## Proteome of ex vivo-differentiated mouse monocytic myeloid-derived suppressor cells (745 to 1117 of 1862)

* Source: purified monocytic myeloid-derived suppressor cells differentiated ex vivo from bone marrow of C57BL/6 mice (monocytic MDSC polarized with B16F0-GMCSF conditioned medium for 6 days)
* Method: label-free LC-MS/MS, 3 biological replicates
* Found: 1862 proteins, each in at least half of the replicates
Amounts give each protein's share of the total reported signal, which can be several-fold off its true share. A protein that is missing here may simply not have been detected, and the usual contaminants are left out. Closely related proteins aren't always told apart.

rank	gene name	protein id	protein name	share (ppm)
745	Gys1	Q9Z1E4	Glycogen [starch] synthase, muscle	96
746	Plek	Q9JHK5	Pleckstrin	96
747	Ddx39b	Q9Z1N5	Spliceosome RNA helicase Ddx39b	95
748	Plbd1	Q8VCI0	Phospholipase B-like 1	95
749	Srsf6	Q3TWW8	Serine/arginine-rich splicing factor 6	95
750	Hmox2	O70252	Heme oxygenase 2	95
751	Naga	Q9QWR8	Alpha-N-acetylgalactosaminidase	95
752	Scamp1	Q8K021	Secretory carrier-associated membrane protein 1	95
753	Elavl1	P70372	ELAV-like protein 1	94
754	Khdrbs1	Q60749	KH domain-containing, RNA-binding, signal transduction-associated protein 1	94
755	Inpp5d	Q9ES52	Phosphatidylinositol 3,4,5-trisphosphate 5-phosphatase 1	94
756	Pgrmc2	Q80UU9	Membrane-associated progesterone receptor component 2	93
757	Ube2i	P63280	SUMO-conjugating enzyme UBC9	93
758	Zmpste24	Q80W54	CAAX prenyl protease 1 homolog	93
759	Pdhb	Q9D051	Pyruvate dehydrogenase E1 component subunit beta, mitochondrial	93
760	Uqcrb	Q9D855	Cytochrome b-c1 complex subunit 7	93
761	Gpnmb	Q99P91	Transmembrane glycoprotein NMB	93
762	Strap	Q9Z1Z2	Serine-threonine kinase receptor-associated protein	93
763	Erp44	Q9D1Q6	Endoplasmic reticulum resident protein 44	92
764	Tra2b	P62996	Transformer-2 protein homolog beta	92
765	Prpf19	Q99KP6	Pre-mRNA-processing factor 19	92
766	Map2k1	P31938	Dual specificity mitogen-activated protein kinase kinase 1	92
767	Plekha2	Q9ERS5	Pleckstrin homology domain-containing family A member 2	92
768	Lnpep	Q8C129	Leucyl-cystinyl aminopeptidase	92
769	Basp1	Q91XV3	Brain acid soluble protein 1	91
770	Hibadh	Q99L13	3-hydroxyisobutyrate dehydrogenase, mitochondrial	90
771	Rpl6	P47911	Large ribosomal subunit protein eL6	90
772	Rpl27	P61358	Large ribosomal subunit protein eL27	90
773	Pcyt1a	P49586	Choline-phosphate cytidylyltransferase A	90
774	Pld1	Q9Z280	Phospholipase D1	89
775	Galk1	Q9R0N0	Galactokinase	89
776	Hnrnpul1	Q8VDM6	Heterogeneous nuclear ribonucleoprotein U-like protein 1	89
777	Rpl27a	P14115	Large ribosomal subunit protein uL15	89
778	Ipo5	Q8BKC5	Importin-5	89
779	Rbbp4	Q60972	Histone-binding protein RBBP4	88
780	Osbpl8	B9EJ86	Oxysterol-binding protein-related protein 8	88
781	Spcs2	Q9CYN2	Signal peptidase complex subunit 2	88
782	Man2b1	O09159	Lysosomal alpha-mannosidase	87
783	Psmd5	Q8BJY1	26S proteasome non-ATPase regulatory subunit 5	87
784	Psmd14	O35593	26S proteasome non-ATPase regulatory subunit 14	87
785	Snx3	O70492	Sorting nexin-3	87
786	Gspt1	Q8R050	Eukaryotic peptide chain release factor GTP-binding subunit ERF3A	87
787	Ehd4	Q9EQP2	EH domain-containing protein 4	86
788	Luc7l3	Q5SUF2	Luc7-like protein 3	86
789	Prep	Q9QUR6	Prolyl endopeptidase	86
790	Rab27a	Q9ERI2	Ras-related protein Rab-27A	85
791	Srm	Q64674	Spermidine synthase	85
792	Hsd17b11	Q9EQ06	Estradiol 17-beta-dehydrogenase 11	85
793	Vav1	P27870	Proto-oncogene vav	85
794	Rars1	Q9D0I9	Arginine--tRNA ligase, cytoplasmic	84
795	Pcca	Q91ZA3	Propionyl-CoA carboxylase alpha chain, mitochondrial	84
796	Rps29	P62274	Small ribosomal subunit protein uS14	84
797	Atp2a2	O55143	Sarcoplasmic/endoplasmic reticulum calcium ATPase 2	84
798	Ppa1	Q9D819	Inorganic pyrophosphatase	84
799	Asah1	Q9WV54	Acid ceramidase	84
800	Lpcat2	Q8BYI6	Lysophosphatidylcholine acyltransferase 2	83
801	H2bc14	P10854	Histone H2B type 1-M	83
802	Sars1	P26638	Serine--tRNA ligase, cytoplasmic	83
803	Sugt1	Q9CX34	Protein SGT1 homolog	83
804	Marcksl1	P28667	MARCKS-related protein	83
805	Casp3	P70677	Caspase-3	83
806	Srp54	P14576	Signal recognition particle subunit SRP54	83
807	Acads	Q07417	Short-chain specific acyl-CoA dehydrogenase, mitochondrial	82
808	Rab44	Q8CB87	Ras-related protein Rab-44	82
809	Usp9x	P70398	Ubiquitin carboxyl-terminal hydrolase 9X	82
810	Pebp1	P70296	Phosphatidylethanolamine-binding protein 1	81
811	Ptgs1	P22437	Prostaglandin G/H synthase 1	81
812	Eif3c	Q8R1B4	Eukaryotic translation initiation factor 3 subunit C	81
813	U2af1	Q9D883	Splicing factor U2AF 35 kDa subunit	80
814	Tnfaip8	Q921Z5	Tumor necrosis factor alpha-induced protein 8	80
815	Cox6a1	P43024	Cytochrome c oxidase subunit 6A1, mitochondrial	80
816	Grn	P28798	Progranulin	80
817	Rpl4	Q9D8E6	Large ribosomal subunit protein uL4	80
818	Prrc2c	Q3TLH4	Protein PRRC2C	80
819	Mpp1	P70290	55 kDa erythrocyte membrane protein	80
820	Smc4	Q8CG47	Structural maintenance of chromosomes protein 4	80
821	Rab8b	P61028	Ras-related protein Rab-8B	80
822	Ahsa1	Q8BK64	Activator of 90 kDa heat shock protein ATPase homolog 1	80
823	Cyb5b	Q9CQX2	Cytochrome b5 type B	80
824	Rtn3	Q9ES97	Reticulon-3	79
825	Paics	Q9DCL9	Bifunctional phosphoribosylaminoimidazole carboxylase/phosphoribosylaminoimidazole succinocarboxamide synthetase	79
826	CS012	Q8WUR0	Protein C19orf12 homolog	79
827	Mcemp1	Q9D8U6	Mast cell-expressed membrane protein 1	79
828	Csk	P41241	Tyrosine-protein kinase CSK	78
829	U2af2	P26369	Splicing factor U2AF 65 kDa subunit	78
830	Ppid	Q9CR16	Peptidyl-prolyl cis-trans isomerase D	78
831	Hk2	O08528	Hexokinase-2	78
832	Cyb5a	P56395	Cytochrome b5	78
833	Bcap31	Q61335	B-cell receptor-associated protein 31	78
834	Lars1	Q8BMJ2	Leucine--tRNA ligase, cytoplasmic	77
835	Ruvbl1	P60122	RuvB-like 1	77
836	Pycard	Q9EPB4	Apoptosis-associated speck-like protein containing a CARD	77
837	Vapa	Q9WV55	Vesicle-associated membrane protein-associated protein A	76
838	Fpr2	O88536	Formyl peptide receptor 2	76
839	Copz1	P61924	Coatomer subunit zeta-1	76
840	Myo1f	P70248	Unconventional myosin-If	76
841	Dhx15	O35286	ATP-dependent RNA helicase DHX15	76
842	Fubp1	Q91WJ8	Far upstream element-binding protein 1	76
843	Dock10	Q8BZN6	Dedicator of cytokinesis protein 10	76
844	Syne1	Q6ZWR6	Nesprin-1	76
845	Atp5mg	Q9CPQ8	ATP synthase F(0) complex subunit g, mitochondrial	76
846	Impdh2	P24547	Inosine-5'-monophosphate dehydrogenase 2	75
847	Rab21	P35282	Ras-related protein Rab-21	75
848	Mcm5	P49718	DNA replication licensing factor MCM5	75
849	Copg1	Q9QZE5	Coatomer subunit gamma-1	75
850	Lypla2	Q9WTL7	Acyl-protein thioesterase 2	75
851	Man2b2	O54782	Epididymis-specific alpha-mannosidase	75
852	Lyn	P25911	Tyrosine-protein kinase Lyn	74
853	Itgb1	P09055	Integrin beta-1	74
854	Bax	Q07813	Apoptosis regulator BAX	74
855	Eif6	O55135	Eukaryotic translation initiation factor 6	74
856	Snrnp200	Q6P4T2	U5 small nuclear ribonucleoprotein 200 kDa helicase	74
857	Dock8	Q8C147	Dedicator of cytokinesis protein 8	74
858	Dab2	P98078	Disabled homolog 2	73
859	Psmb9	P28076	Proteasome subunit beta type-9	73
860	Man2a1	P27046	Alpha-mannosidase 2	73
861	Hibch	Q8QZS1	3-hydroxyisobutyryl-CoA hydrolase, mitochondrial	73
862	Pstpip1	P97814	Proline-serine-threonine phosphatase-interacting protein 1	72
863	Lmnb2	P21619	Lamin-B2	72
864	Dctn2	Q99KJ8	Dynactin subunit 2	72
865	Etfb	Q9DCW4	Electron transfer flavoprotein subunit beta	71
866	Oxct1	Q9D0K2	Succinyl-CoA:3-ketoacid coenzyme A transferase 1, mitochondrial	71
867	Copb2	O55029	Coatomer subunit beta'	71
868	C5ar1	P30993	C5a anaphylatoxin chemotactic receptor 1	71
869	Rbm14	Q8C2Q3	RNA-binding protein 14	71
870	Stard9	Q80TF6	StAR-related lipid transfer protein 9	71
871	Ybx1	P62960	Y-box-binding protein 1	71
872	Plcg2	Q8CIH5	1-phosphatidylinositol 4,5-bisphosphate phosphodiesterase gamma-2	71
873	Cox5b	P19536	Cytochrome c oxidase subunit 5B, mitochondrial	71
874	Txnrd1	Q9JMH6	Thioredoxin reductase 1, cytoplasmic	70
875	Rpl38	Q9JJI8	Large ribosomal subunit protein eL38	70
876	Hdac1	O09106	Histone deacetylase 1	70
877	Alox5	P48999	Polyunsaturated fatty acid 5-lipoxygenase	70
878	Stat1	P42225	Signal transducer and activator of transcription 1	70
879	H3c1	P68433	Histone H3.1	70
880	Rrm1	P07742	Ribonucleoside-diphosphate reductase large subunit	70
881	Aacs	Q9D2R0	Acetoacetyl-CoA synthetase	70
882	Skap2	Q3UND0	Src kinase-associated phosphoprotein 2	70
883	Ass1	P16460	Argininosuccinate synthase	69
884	Me2	Q99KE1	NAD-dependent malic enzyme, mitochondrial	69
885	Eno2	P17183	Gamma-enolase	69
886	Eif2s1	Q6ZWX6	Eukaryotic translation initiation factor 2 subunit 1	69
887	Gns	Q8BFR4	N-acetylglucosamine-6-sulfatase	69
888	Ap2a2	P17427	AP-2 complex subunit alpha-2	69
889	Nutf2	P61971	Nuclear transport factor 2	68
890	Sae1	Q9R1T2	SUMO-activating enzyme subunit 1	68
891	Get3	O54984	ATPase GET3	68
892	Pi4ka	E9Q3L2	Phosphatidylinositol 4-kinase alpha	68
893	Eps15l1	Q60902	Epidermal growth factor receptor substrate 15-like 1	67
894	Hp1bp3	Q3TEA8	Heterochromatin protein 1-binding protein 3	66
895	Dock2	Q8C3J5	Dedicator of cytokinesis protein 2	66
896	Ddx39a	Q8VDW0	ATP-dependent RNA helicase DDX39A	66
897	Nup62	Q63850	Nuclear pore glycoprotein p62	66
898	Dazap1	Q9JII5	DAZ-associated protein 1	66
899	Gigyf2	Q6Y7W8	GRB10-interacting GYF protein 2	66
900	Lsm7	Q9CQQ8	U6 snRNA-associated Sm-like protein LSm7	65
901	Ssr1	Q9CY50	Translocon-associated protein subunit alpha	65
902	Mki67	E9PVX6	Proliferation marker protein Ki-67	65
903	Hint1	P70349	Adenosine 5'-monophosphoramidase HINT1	65
904	Anp32e	P97822	Acidic leucine-rich nuclear phosphoprotein 32 family member E	65
905	Atp5mf	P56135	ATP synthase F(0) complex subunit f, mitochondrial	65
906	Nmt1	O70310	Glycylpeptide N-tetradecanoyltransferase 1	65
907	Prkar1a	Q9DBC7	cAMP-dependent protein kinase type I-alpha regulatory subunit	65
908	Lrrc25	Q8K1T1	Leucine-rich repeat-containing protein 25	65
909	Asph	Q8BSY0	Aspartyl/asparaginyl beta-hydroxylase	64
910	Vamp8	O70404	Vesicle-associated membrane protein 8	64
911	Serpinb6	Q60854	Serpin B6	64
912	Stt3a	P46978	Dolichyl-diphosphooligosaccharide--protein glycosyltransferase subunit STT3A	64
913	Dnajc8	Q6NZB0	DnaJ homolog subfamily C member 8	64
914	Gsdmd	Q9D8T2	Gasdermin-D	63
915	Stk10	O55098	Serine/threonine-protein kinase 10	63
916	Galns	Q571E4	N-acetylgalactosamine-6-sulfatase	63
917	Snap29	Q9ERB0	Synaptosomal-associated protein 29	63
918	Gnpda1	O88958	Glucosamine-6-phosphate deaminase 1	63
919	Ppp3ca	P63328	Protein phosphatase 3 catalytic subunit alpha	62
920	Casp8	O89110	Caspase-8	62
921	Vps29	Q9QZ88	Vacuolar protein sorting-associated protein 29	62
922	Tars3	Q8BLY2	Threonine--tRNA ligase 2, cytoplasmic	62
923	Tbc1d2	B1AVH7	TBC1 domain family member 2A	62
924	Cse1l	Q9ERK4	Exportin-2	62
925	Plpbp	Q9Z2Y8	Pyridoxal phosphate homeostasis protein	62
926	Lrpap1	P55302	Alpha-2-macroglobulin receptor-associated protein	62
927	Bzw1	Q9CQC6	eIF5-mimic protein 2	62
928	Atp6v1h	Q8BVE3	V-type proton ATPase subunit H	61
929	Rpl28	P41105	Large ribosomal subunit protein eL28	61
930	Arl8a	Q8VEH3	ADP-ribosylation factor-like protein 8A	61
931	Cand1	Q6ZQ38	Cullin-associated NEDD8-dissociated protein 1	61
932	Aimp1	P31230	Aminoacyl tRNA synthase complex-interacting multifunctional protein 1	61
933	Hdgf	P51859	Hepatoma-derived growth factor	61
934	Gmip	Q6PGG2	GEM-interacting protein	61
935	Nop56	Q9D6Z1	Nucleolar protein 56	61
936	Nudt21	Q9CQF3	Cleavage and polyadenylation specificity factor subunit 5	61
937	Gcn1	E9PVA8	Stalled ribosome sensor GCN1	60
938	Adsl	P54822	Adenylosuccinate lyase	60
939	Lgals3bp	Q07797	Galectin-3-binding protein	60
940	Fyb1	O35601	FYN-binding protein 1	60
941	Stat6	P52633	Signal transducer and transcription activator 6	60
942	Atp2a3	Q64518	Sarcoplasmic/endoplasmic reticulum calcium ATPase 3	60
943	Fau	P62862	Ubiquitin-like FUBI-ribosomal protein eS30 fusion protein	60
944	Ppp6c	Q9CQR6	Serine/threonine-protein phosphatase 6 catalytic subunit	60
945	Ppp1cb	P62141	Serine/threonine-protein phosphatase PP1-beta catalytic subunit	60
946	Cul5	Q9D5V5	Cullin-5	59
947	Pacsin2	Q9WVE8	Protein kinase C and casein kinase substrate in neurons protein 2	59
948	Slc25a24	Q8BMD8	Mitochondrial adenyl nucleotide antiporter SLC25A24	59
949	Prps1	Q9D7G0	Ribose-phosphate pyrophosphokinase 1	59
950	Nasp	Q99MD9	Nuclear autoantigenic sperm protein	59
951	Fbl	P35550	rRNA 2'-O-methyltransferase fibrillarin	58
952	Rbbp7	Q60973	Histone-binding protein RBBP7	58
953	Ttn	A2ASS6	Titin	58
954	Fus	P56959	RNA-binding protein FUS	58
955	Blvra	Q9CY64	Biliverdin reductase A	58
956	Ap2m1	P84091	AP-2 complex subunit mu	58
957	Agps	Q8C0I1	Alkyldihydroxyacetonephosphate synthase, peroxisomal	58
958	Lonp1	Q8CGK3	Lon protease homolog, mitochondrial	57
959	Slc16a3	P57787	Monocarboxylate transporter 4	57
960	Fkbp4	P30416	Peptidyl-prolyl cis-trans isomerase FKBP4	57
961	Hdlbp	Q8VDJ3	Vigilin	57
962	Fpr1	P33766	fMet-Leu-Phe receptor	57
963	Ola1	Q9CZ30	Obg-like ATPase 1	57
964	Rpl19	P84099	Large ribosomal subunit protein eL19	57
965	Vwa5a	Q99KC8	von Willebrand factor A domain-containing protein 5A	57
966	Tes	P47226	Testin	57
967	Rangap1	P46061	Ran GTPase-activating protein 1	57
968	Adgrg3	Q8R0T6	Adhesion G protein-coupled receptor G3	57
969	Specc1	Q5SXY1	Cytospin-B	56
970	Caprin1	Q60865	Caprin-1	56
971	Atp6v1g1	Q9CR51	V-type proton ATPase subunit G 1	56
972	Rpl13	P47963	Large ribosomal subunit protein eL13	56
973	Sarnp	Q9D1J3	SAP domain-containing ribonucleoprotein	55
974	Mydgf	Q9CPT4	Myeloid-derived growth factor	55
975	Ube2v1	Q9CZY3	Ubiquitin-conjugating enzyme E2 variant 1	55
976	Tmpo	Q61029	Lamina-associated polypeptide 2, isoforms beta/delta/epsilon/gamma	55
977	Atp6v1d	P57746	V-type proton ATPase subunit D	55
978	Snrnp70	Q62376	U1 small nuclear ribonucleoprotein 70 kDa	55
979	Snrpd2	P62317	Small nuclear ribonucleoprotein Sm D2	55
980	Dek	Q7TNV0	Protein DEK	55
981	Numa1	E9Q7G0	Nuclear mitotic apparatus protein 1	55
982	Lamtor1	Q9CQ22	Ragulator complex protein LAMTOR1	55
983	Ap1b1	O35643	AP-1 complex subunit beta-1	55
984	B2m	P01887	Beta-2-microglobulin	54
985	Hnrnpd	Q60668	Heterogeneous nuclear ribonucleoprotein D0	54
986	Snx6	Q6P8X1	Sorting nexin-6	54
987	Nedd8	P29595	Ubiquitin-like protein NEDD8	54
988	Gmps	Q3THK7	GMP synthase [glutamine-hydrolyzing]	54
989	Iars2	Q8BIJ6	Isoleucine--tRNA ligase, mitochondrial	54
990	Pafah1b1	P63005	Platelet-activating factor acetylhydrolase IB subunit beta	54
991	Pdxk	Q8K183	Pyridoxal kinase	54
992	Acsl5	Q8JZR0	Long-chain-fatty-acid--CoA ligase 5	54
993	Kcnh1	Q60603	Voltage-gated delayed rectifier potassium channel KCNH1	54
994	Acadsb	Q9DBL1	Short/branched chain specific acyl-CoA dehydrogenase, mitochondrial	53
995	Aldh1b1	Q9CZS1	Aldehyde dehydrogenase X, mitochondrial	53
996	Rpl35a	O55142	Large ribosomal subunit protein eL33	53
997	Rcsd1	Q3UZA1	CapZ-interacting protein	52
998	Prpf40a	Q9R1C7	Pre-mRNA-processing factor 40 homolog A	52
999	Lrpprc	Q6PB66	Leucine-rich PPR motif-containing protein, mitochondrial	52
1000	Adss2	P46664	Adenylosuccinate synthetase isozyme 2	52
1001	Sf3a3	Q9D554	Splicing factor 3A subunit 3	52
1002	Psme3	P61290	Proteasome activator complex subunit 3	51
1003	Nrbp1	Q99J45	Nuclear receptor-binding protein	51
1004	Cope	O89079	Coatomer subunit epsilon	51
1005	Iars1	Q8BU30	Isoleucine--tRNA ligase, cytoplasmic	51
1006	Epx	P49290	Eosinophil peroxidase	51
1007	Paox	Q8C0L6	Peroxisomal N(1)-acetyl-spermine/spermidine oxidase	51
1008	Septin2	P42208	Septin-2	51
1009	Sarg	Q8BI29	Specifically androgen-regulated gene protein	50
1010	Snx1	Q9WV80	Sorting nexin-1	50
1011	Sptan1	P16546	Spectrin alpha chain, non-erythrocytic 1	50
1012	Mcm7	Q61881	DNA replication licensing factor MCM7	50
1013	Snrpf	P62307	Small nuclear ribonucleoprotein F	50
1014	Rpia	P47968	Ribose-5-phosphate isomerase	50
1015	Prkacb	P68181	cAMP-dependent protein kinase catalytic subunit beta	50
1016	Gart	Q64737	Trifunctional purine biosynthetic protein adenosine-3	50
1017	Plaur	P35456	Urokinase plasminogen activator surface receptor	50
1018	Hnrnph2	P70333	Heterogeneous nuclear ribonucleoprotein H2	50
1019	Nsun2	Q1HFZ0	RNA cytosine C(5)-methyltransferase NSUN2	50
1020	Uso1	Q9Z1Z0	General vesicular transport factor p115	50
1021	Frmd8	Q3UFK8	FERM domain-containing protein 8	49
1022	Sf3a1	Q8K4Z5	Splicing factor 3A subunit 1	49
1023	Rpl35	Q6ZWV7	Large ribosomal subunit protein uL29	49
1024	Tmem43	Q9DBS1	Transmembrane protein 43	49
1025	Rpl31	P62900	Large ribosomal subunit protein eL31	49
1026	Clpp	O88696	ATP-dependent Clp protease proteolytic subunit, mitochondrial	48
1027	Ivd	Q9JHI5	Isovaleryl-CoA dehydrogenase, mitochondrial	48
1028	Sfxn1	Q99JR1	Sideroflexin-1	48
1029	Arhgap45	Q3TBD2	Rho GTPase-activating protein 45	48
1030	Nrap	Q80XB4	Nebulin-related-anchoring protein	48
1031	Clic4	Q9QYB1	Chloride intracellular channel protein 4	48
1032	Ralb	Q9JIW9	Ras-related protein Ral-B	48
1033	Apex1	P28352	DNA repair nuclease/redox regulator APEX1	47
1034	Eif4g2	Q62448	Eukaryotic translation initiation factor 4 gamma 2	47
1035	Postn	Q62009	Periostin	47
1036	Hdgfl2	Q3UMU9	Hepatoma-derived growth factor-related protein 2	47
1037	Atp5f1c	Q91VR2	ATP synthase F(1) complex subunit gamma, mitochondrial	47
1038	Naa50	Q6PGB6	N-alpha-acetyltransferase 50	47
1039	Chordc1	Q9D1P4	Cysteine and histidine-rich domain-containing protein 1	47
1040	Arf5	P84084	ADP-ribosylation factor 5	46
1041	Pxn	Q8VI36	Paxillin	46
1042	Pgam5	Q8BX10	Serine/threonine-protein phosphatase PGAM5, mitochondrial	46
1043	Srrt	Q99MR6	Serrate RNA effector molecule homolog	46
1044	Tnpo1	Q8BFY9	Transportin-1	46
1045	Ppp1r12a	Q9DBR7	Protein phosphatase 1 regulatory subunit 12A	46
1046	Gla	P51569	Alpha-galactosidase A	46
1047	Raly	Q64012	RNA-binding protein Raly	46
1048	Ifitm2	Q99J93	Interferon-induced transmembrane protein 2	46
1049	Actl6a	Q9Z2N8	Actin-like protein 6A	46
1050	Ada	P03958	Adenosine deaminase	46
1051	Vamp3	P63024	Vesicle-associated membrane protein 3	46
1052	Tpp2	Q64514	Tripeptidyl-peptidase 2	46
1053	Hadh	Q61425	Hydroxyacyl-coenzyme A dehydrogenase, mitochondrial	46
1054	Ap3s1	Q9DCR2	AP-3 complex subunit sigma-1	46
1055	Erlin2	Q8BFZ9	Erlin-2	46
1056	Rab5b	P61021	Ras-related protein Rab-5B	45
1057	Pla2g7	Q60963	Platelet-activating factor acetylhydrolase	45
1058	C4b	P01029	Complement C4-B	45
1059	Arrb2	Q91YI4	Beta-arrestin-2	45
1060	Fkbp2	P45878	Peptidyl-prolyl cis-trans isomerase FKBP2	45
1061	Cars1	Q9ER72	Cysteine--tRNA ligase, cytoplasmic	45
1062	Pgrmc1	O55022	Membrane-associated progesterone receptor component 1	45
1063	Nt5c	Q9JM14	5'(3')-deoxyribonucleotidase, cytosolic type	44
1064	Arf4	P61750	ADP-ribosylation factor 4	44
1065	Rpl18	P35980	Large ribosomal subunit protein eL18	44
1066	Sucla2	Q9Z2I9	Succinate--CoA ligase [ADP-forming] subunit beta, mitochondrial	44
1067	Smc3	Q9CW03	Structural maintenance of chromosomes protein 3	44
1068	Acp3	Q8CE08	Prostatic acid phosphatase	44
1069	Bub3	Q9WVA3	Mitotic checkpoint protein BUB3	44
1070	Mthfd1l	Q3V3R1	Monofunctional C1-tetrahydrofolate synthase, mitochondrial	43
1071	Tmed5	Q9CXE7	Transmembrane emp24 domain-containing protein 5	43
1072	Tom1	O88746	Target of Myb1 membrane trafficking protein	43
1073	Erh	P84089	Enhancer of rudimentary homolog	43
1074	Vps4b	P46467	Vacuolar protein sorting-associated protein 4B	43
1075	Mical1	Q8VDP3	[F-actin]-monooxygenase MICAL1	43
1076	Arhgef1	Q61210	Rho guanine nucleotide exchange factor 1	43
1077	Uqcrfs1	Q9CR68	Cytochrome b-c1 complex subunit Rieske, mitochondrial	43
1078	Elob	P62869	Elongin-B	42
1079	Skp1	Q9WTX5	S-phase kinase-associated protein 1	42
1080	Dock7	Q8R1A4	Dedicator of cytokinesis protein 7	42
1081	Rpl18a	P62717	Large ribosomal subunit protein eL20	42
1082	Ppig	A2AR02	Peptidyl-prolyl cis-trans isomerase G	42
1083	Acad10	Q8K370	Acyl-CoA dehydrogenase family member 10	42
1084	Celf2	Q9Z0H4	CUGBP Elav-like family member 2	42
1085	Dpp3	Q99KK7	Dipeptidyl peptidase 3	42
1086	Soat1	Q61263	Sterol O-acyltransferase 1	42
1087	Rpl15	Q9CZM2	Large ribosomal subunit protein eL15	42
1088	Acat1	Q8QZT1	Acetyl-CoA acetyltransferase, mitochondrial	42
1089	Calu	O35887	Calumenin	42
1090	Pram1	Q6BCL1	PML-RARA-regulated adapter molecule 1	42
1091	Itsn2	Q9Z0R6	Intersectin-2	41
1092	Sec22b	O08547	Vesicle-trafficking protein SEC22b	41
1093	Stoml2	Q99JB2	Stomatin-like protein 2, mitochondrial	41
1094	Sh3bgrl	Q9JJU8	Adapter Sh3bgrl	41
1095	Trap1	Q9CQN1	Heat shock protein 75 kDa, mitochondrial	41
1096	Ap1m1	P35585	AP-1 complex subunit mu-1	41
1097	Hnrnph1	O35737	Heterogeneous nuclear ribonucleoprotein H	41
1098	Snu13	Q9D0T1	NHP2-like protein 1	41
1099	Mbnl1	Q9JKP5	Muscleblind-like protein 1	41
1100	Eif2s2	Q99L45	Eukaryotic translation initiation factor 2 subunit 2	40
1101	Rfc2	Q9WUK4	Replication factor C subunit 2	40
1102	Slc27a4	Q91VE0	Long-chain fatty acid transport protein 4	40
1103	Adh5	P28474	Alcohol dehydrogenase class-3	40
1104	Pla2g4a	P47713	Cytosolic phospholipase A2	40
1105	Pkn1	P70268	Serine/threonine-protein kinase N1	40
1106	Mtch1	Q791T5	Mitochondrial carrier homolog 1	40
1107	Erap1	Q9EQH2	Endoplasmic reticulum aminopeptidase 1	40
1108	Slc25a13	Q9QXX4	Electrogenic aspartate/glutamate antiporter SLC25A13, mitochondrial	39
1109	Pfas	Q5SUR0	Phosphoribosylformylglycinamidine synthase	39
1110	Pdcd5	P56812	Programmed cell death protein 5	39
1111	Eef1d	P57776	Elongation factor 1-delta	39
1112	Cpt2	P52825	Carnitine O-palmitoyltransferase 2, mitochondrial	39
1113	Eea1	Q8BL66	Early endosome antigen 1	39
1114	Snx12	O70493	Sorting nexin-12	39
1115	Fkbp1a	P26883	Peptidyl-prolyl cis-trans isomerase FKBP1A	39
1116	Wasf2	Q8BH43	Actin-binding protein WASF2	39
1117	Pcyox1	Q9CQF9	Prenylcysteine oxidase 1	39